NCU03315, RNA polymerase-associated protein LEO1 in Neurospora crassa [Q7SEM9]

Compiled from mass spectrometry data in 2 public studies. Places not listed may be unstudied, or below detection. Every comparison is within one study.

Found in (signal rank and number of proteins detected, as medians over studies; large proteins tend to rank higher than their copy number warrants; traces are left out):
• cultured cells; #1200 of 3600 (1 study)
• conidia; #1800 of 3600 (1 study)
• mycelium; #2100 of 3600 (1 study)